# Mus musculus Ermp1 (Endoplasmic reticulum metallopeptidase 1) (entries 1 to 168 of 336)

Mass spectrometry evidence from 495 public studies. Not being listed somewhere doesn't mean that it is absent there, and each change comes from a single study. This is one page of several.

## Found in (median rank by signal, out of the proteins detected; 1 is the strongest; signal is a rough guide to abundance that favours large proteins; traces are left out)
- NSC-34 cells — rank 430 of 6300 (1 study)
- MH22a cells — rank 470 of 6300 (1 study)
- gastric epithelial cells — rank 450 of 4400 (1 study)
- gonadal white adipocytes — rank 620 of 7600 (1 study)
- mini-oocytes — rank 580 of 6000 (1 study)
- hepatoma cells — rank 710 of 8600 (1 study)
- splenic red pulp macrophages — rank 690 of 6400 (1 study)
- gonadal white adipose tissue — rank 290 of 1000 (1 study)
- Y1 cells — rank 520 of 3400 (1 study)
- colon epithelium (Mus musculus with Citrobacter rodentium) — rank 780 of 6300 (1 study)
- forebrain excitatory neurons — rank 770 of 4700 (1 study)
- cortical neurons — rank 930 of 6000 (3 studies, 340 to 3500)
- alveolar macrophages — rank 760 of 4000 (1 study)
- liver-recruited macrophages — rank 820 of 4600 (1 study)
- cancer-associated fibroblasts — rank 930 of 5500 (1 study)
- proximal colon — rank 970 of 5900 (1 study)
- dorsal root ganglion — rank 1100 of 7900 (3 studies, 1000 to 1400)
- feces (microbial community with Mus musculus) — rank 380 of 750 (1 study)
- visceral adipose tissue — rank 1100 of 6300 (2 studies, 590 to 1600)
- cerebral microvessels — rank 690 of 2300 (1 study)
- subcutaneous adipose tissue — rank 1100 of 6200 (2 studies, 510 to 1800)
- Neuro-2a cells — rank 1100 of 5200 (4 studies, 1000 to 1600)
- bone marrow neutrophils — rank 940 of 4000 (3 studies, 910 to 1300)
- epididymal white adipose tissue — rank 1100 of 5500 (4 studies, 680 to 2300)
- subcutaneous white adipose tissue — rank 1200 of 6100 (3 studies, 1200 to 1500)
- osteoclasts — rank 900 of 3400 (1 study)
- gonadal adipose tissue — rank 1200 of 6400 (1 study)
- colon epithelial cells — rank 1100 of 4700 (5 studies, 800 to 2500)
- inhibitory forebrain neurons — rank 1000 of 3800 (1 study)
- ML-1 cells — rank 1400 of 7000 (1 study)
- EpH4 cells — rank 700 of 1800 (1 study)
- spinal cord macrophages — rank 1500 of 8400 (1 study)
- spinal cord stem cell cultures — rank 1200 of 4900 (1 study)
- superior mesenteric artery — rank 840 of 2400 (1 study)
- cornea — rank 570 of 1100 (1 study)
- forebrain — rank 1500 of 7600 (1 study)
- adipose tissue — rank 1400 of 6500 (1 study)
- primary myoblasts — rank 1300 of 5000 (2 studies, 700 to 1900)
- distal colon — rank 1400 of 6000 (1 study)
- ovary — rank 1500 of 6900 (2 studies, 1300 to 1700)
- small intestine epithelium — rank 1200 of 4200 (2 studies, 970 to 1400)
- GT1-7 cells — rank 1100 of 3700 (1 study)
- lymph node fibroblastic reticular cells — rank 990 of 2800 (1 study)
- glomeruli — rank 1900 of 9700 (1 study)
- stomach — rank 1700 of 7700 (3 studies, 1300 to 1900)
- small intestine — rank 1600 of 6900 (1 study)
- cortex — rank 1600 of 6700 (1 study)
- AML cells — rank 1500 of 5600 (1 study)
- paw skin — rank 1700 of 6900 (2 studies, 1400 to 1900)
- frontal cortex — rank 1300 of 4200 (1 study)
- granulosa cells — rank 1200 of 3200 (1 study)
- spleen — rank 1700 of 6600 (11 studies, middle half 1600 to 2300)
- bone marrow inflammatory monocytes — rank 1700 of 6700 (1 study)
- lineage-negative bone marrow cells — rank 1300 of 4000 (1 study)
- ileum — rank 1600 of 6100 (1 study)
- intestinal villus — rank 680 of 1000 (1 study)
- natural killer cells — rank 1400 of 4600 (2 studies, 1300 to 1600)
- brain endothelial cells — rank 1400 of 4300 (5 studies, 1100 to 1700)
- leukemia stem cells — rank 1700 of 6100 (2 studies, 1000 to 2300)
- skin — rank 1600 of 5500 (2 studies, 1200 to 2000)
- kidney glomerulus — rank 2000 of 8800 (1 study)
- pancreatic epithelial cells — rank 1600 of 5400 (1 study)
- full-grown oocytes — rank 1300 of 3800 (2 studies, 750 to 1900)
- intestinal epithelial cells — rank 1900 of 7300 (1 study)
- pancreatic cancer cells — rank 1800 of 7100 (1 study)
- blood myeloid cells — rank 1700 of 6000 (1 study)
- mesangial cells — rank 1300 of 3500 (1 study)
- AML12 cells — rank 1400 of 4100 (3 studies, 1200 to 2400)
- late 2-cell embryo — rank 1600 of 5200 (2 studies, 1500 to 1700)
- MII oocytes — rank 1600 of 5200 (3 studies, 1400 to 1900)
- late 1-cell embryo — rank 1600 of 5200 (2 studies, 1500 to 1800)
- Ba/F3 cells — rank 1600 of 4900 (3 studies, 1100 to 3500)
- dentate gyrus — rank 1600 of 4700 (1 study)
- saliva — rank 1200 of 2700 (1 study)
- thoracic aorta — rank 2000 of 7900 (1 study)
- glomerular endothelial cells — rank 1500 of 4000 (1 study)
- Hoxb8-derived neutrophils — rank 1400 of 3900 (1 study)
- LM3 cells — rank 1800 of 5800 (1 study)
- muscle stem cells — rank 1800 of 5900 (2 studies, 360 to 3200)
- brown adipose tissue — rank 1500 of 4300 (11 studies, middle half 1100 to 1700)
- N9 microglia — rank 1900 of 6300 (1 study)
- spinal cord neural stem cells — rank 1700 of 5400 (1 study)
- RAW264.7 cells — rank 1700 of 5300 (3 studies, 590 to 2600)
- astrocytes — rank 2000 of 6800 (2 studies, 1100 to 2900)
- cortical astrocytes — rank 1900 of 6500 (1 study)
- synovial fluid cells — rank 1400 of 3100 (1 study)
- Hoxb8 progenitor cells — rank 1700 of 4800 (1 study)
- CD8+ T cells — rank 2000 of 6800 (10 studies, middle half 1600 to 2800)
- cortical cultures (Mus musculus with Human alphaherpesvirus 1) — rank 1600 of 4100 (1 study)
- hippocampal slice culture — rank 1000 of 1800 (1 study)
- cerebellum — rank 1900 of 6000 (5 studies, 830 to 3100)
- MutuDC cells — rank 2000 of 6400 (1 study)
- intestinal organoids — rank 1800 of 5300 (2 studies, 1600 to 2000)
- bEnd.3 cells — rank 1800 of 5300 (2 studies, 1700 to 1900)
- liver endothelial cells — rank 1600 of 4100 (1 study)
- tendon — rank 1400 of 3000 (2 studies, 1300 to 1400)
- liver sinusoidal endothelial cells — rank 2000 of 6500 (1 study)
- lung neutrophils — rank 1600 of 4000 (2 studies, 890 to 2300)
- calvaria — rank 1700 of 4600 (1 study)
- NIH-3T3 cells — rank 1800 of 4900 (7 studies, 1300 to 3600)
- jejunum — rank 1900 of 5400 (3 studies, 640 to 2600)
- thymus — rank 2300 of 7800 (3 studies, 1800 to 2600)
- sciatic nerve — rank 2100 of 7000 (3 studies, 2100 to 2300)
- J774A.1 cells — rank 2000 of 5900 (1 study)
- dorsal root ganglion macrophages — rank 1100 of 1900 (1 study)
- IMG microglial cells — rank 2300 of 7700 (2 studies, 2000 to 2600)
- T cells — rank 2000 of 6100 (3 studies, 2000 to 2500)
- microglia — rank 2000 of 6000 (9 studies, middle half 1800 to 2300)
- hippocampal neurons — rank 2200 of 7300 (2 studies, 1800 to 2600)
- podocytes — rank 1900 of 5500 (2 studies, 1200 to 2700)
- forearm bone — rank 2100 of 6400 (1 study)
- spleen B cells — rank 2000 of 5900 (2 studies, 2000 to 2100)
- naive CD4+ T cells — rank 1600 of 3800 (3 studies, 1400 to 2100)
- glomerulus — rank 1700 of 4100 (4 studies, 880 to 2100)
- CD4+ T cells — rank 2300 of 7200 (4 studies, 1500 to 3200)
- neural stem cells — rank 1700 of 4000 (3 studies, 1500 to 3100)
- spermatocytes — rank 2200 of 7000 (1 study)
- ventral tegmental area — rank 1500 of 3200 (1 study)
- Hepa 1-6 cells — rank 2100 of 6100 (2 studies)
- gastruloids — rank 1900 of 5000 (1 study)
- dentate gyrus granule cell layer — rank 1700 of 3700 (1 study)
- activated B cells — rank 2400 of 7800 (2 studies, 2400 to 2500)
- pelvis — rank 2200 of 6100 (1 study)
- kidney — rank 2100 of 5500 (20 studies, middle half 1500 to 2600)
- cytotoxic T cells — rank 2300 of 6600 (5 studies, 2100 to 2600)
- marginal zone B cells — rank 2000 of 4900 (1 study)
- splenic marginal zone B cells — rank 2000 of 4900 (1 study)
- femur — rank 2200 of 6200 (1 study)
- hematopoietic progenitor cells — rank 2300 of 6600 (1 study)
- LLC cells — rank 2100 of 5500 (1 study)
- 8-cell embryo — rank 1800 of 3900 (2 studies, 1600 to 1900)
- back skin dermis — rank 1200 of 1900 (1 study)
- embryo — rank 2100 of 5400 (2 studies, 1800 to 2400)
- C2C12 cells — rank 2200 of 6100 (2 studies, 2000 to 2400)
- tenocytes — rank 2300 of 6200 (1 study)
- cardiac outflow tract — rank 2300 of 6200 (1 study)
- pancreatic islets — rank 2300 of 5900 (5 studies, 1000 to 3200)
- embryonic fibroblasts — rank 2400 of 6400 (18 studies, middle half 1800 to 3000)
- peritoneal macrophages — rank 2500 of 6800 (1 study)
- thalamus — rank 2800 of 8800 (1 study)
- B cells — rank 2300 of 6000 (3 studies, 2200 to 2900)
- bone marrow — rank 2400 of 6200 (3 studies, 1400 to 2500)
- colon (Mus musculus with Citrobacter rodentium) — rank 2100 of 4700 (1 study)
- primary neurons — rank 2900 of 9200 (1 study)
- hypothalamus — rank 2500 of 6700 (4 studies, 2400 to 2600)
- MIN6 cells — rank 2300 of 5600 (2 studies, 1700 to 2800)
- kidney tubules — rank 2400 of 6100 (2 studies, 2100 to 2600)
- preosteoclasts — rank 2300 of 5600 (1 study)
- cortical cultures — rank 2000 of 4200 (1 study)
- hepatocytes — rank 2600 of 7100 (2 studies, 2400 to 2700)
- sperm — rank 2100 of 4600 (2 studies, 1700 to 2400)
- spinal cord — rank 1700 of 3300 (4 studies, 1300 to 2100)
- brainstem — rank 2200 of 5000 (2 studies, 2100 to 2200)
- embryonic stem cells — rank 2200 of 5300 (18 studies, middle half 1700 to 2900)
- cardiac endothelial cells — rank 1400 of 2100 (1 study)
- 2-cell embryo — rank 1500 of 2200 (1 study)
- fibroblasts — rank 2500 of 6400 (2 studies, 2300 to 2700)
- colon — rank 2000 of 3900 (9 studies, middle half 1600 to 2100)
- morula — rank 2100 of 4300 (2 studies, 1700 to 2500)
- BMA3.1A7 cells — rank 2300 of 5500 (1 study)
- bone marrow-derived macrophages — rank 2500 of 6300 (6 studies, 1800 to 3400)
- cardiomyocytes — rank 2400 of 5500 (1 study)
- 1-cell embryo — rank 1600 of 2500 (1 study)
- round spermatids — rank 2500 of 6100 (2 studies, 1700 to 3400)
- immortalized macrophages — rank 2300 of 4900 (1 study)
- spermatogonia — rank 2800 of 7300 (1 study)
- Th2 cells — rank 2800 of 7200 (2 studies, 2300 to 3300)
- MEF cells — rank 2400 of 5100 (1 study)